# Cer 18:0;O2/22:5

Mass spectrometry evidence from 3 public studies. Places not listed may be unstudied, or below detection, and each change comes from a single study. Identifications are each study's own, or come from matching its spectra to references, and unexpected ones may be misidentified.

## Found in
• T3M4 cells (Homo sapiens); 1 study
• liver (Mus musculus); 1 study
• liver tumor (Mus musculus); 1 study

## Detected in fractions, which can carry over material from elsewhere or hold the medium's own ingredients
• SH-SY5Y cells, endolysosomes (Homo sapiens); 1 study